## Probable binding protein component of ABC iron transporter PA5217 (PA5217) in Pseudomonas aeruginosa

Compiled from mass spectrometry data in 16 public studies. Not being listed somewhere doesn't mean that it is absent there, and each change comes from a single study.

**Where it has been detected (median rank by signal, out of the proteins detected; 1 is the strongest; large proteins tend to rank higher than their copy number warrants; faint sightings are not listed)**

- cultured cells; no. 440 of 2800 (10 studies, middle half 280 to 530)
- cultured cells (Pseudomonas aeruginosa with Pseudomonas phage phiKZ); no. 520 of 3000 (2 studies, 450 to 590)
- cultured cells (Pseudomonas aeruginosa with Pseudomonas phage WCHPA-P1); no. 690 of 3400 (1 study)
- intracellular in epithelial cells (Pseudomonas aeruginosa with Homo sapiens); no. 860 of 4200 (1 study)

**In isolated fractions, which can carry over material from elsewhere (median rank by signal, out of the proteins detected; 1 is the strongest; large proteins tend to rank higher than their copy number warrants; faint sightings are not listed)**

- cultured cells, culture medium; no. 100 of 590 (1 study)
- cultured cells, cell surface; no. 190 of 930 (1 study)
- cultured cells, soluble fraction; no. 530 of 2200 (1 study)
- cultured cells, membranes; no. 760 of 3600 (1 study)

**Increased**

- hydrogen peroxide (2 h) vs untreated 2 h control, in Pseudomonas aeruginosa clinical isolate LESB58 grown in cation-adjusted Mueller-Hinton broth: 3.3-fold (n=4)

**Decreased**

- aztreonam (4 h) vs untreated 4 h control, in Pseudomonas aeruginosa clinical isolate LESB58 grown in cation-adjusted Mueller-Hinton broth: 3.2-fold (n=4)
- carbenicillin (4 h) vs untreated 4 h control, in Pseudomonas aeruginosa clinical isolate LESB58 grown in cation-adjusted Mueller-Hinton broth: 3.4-fold (n=4)
- piperacillin (4 h) vs untreated 4 h control, in Pseudomonas aeruginosa clinical isolate LESB58 grown in cation-adjusted Mueller-Hinton broth: 3.4-fold (n=4)
- hydrogen peroxide (2 h) vs untreated 2 h control, in Pseudomonas aeruginosa clinical isolate LESlike1 grown in cation-adjusted Mueller-Hinton broth: 1.8-fold (n=4)
- carbenicillin (4 h) vs untreated 4 h control, in Pseudomonas aeruginosa clinical isolate LESlike1 grown in cation-adjusted Mueller-Hinton broth: 1.7-fold (n=4)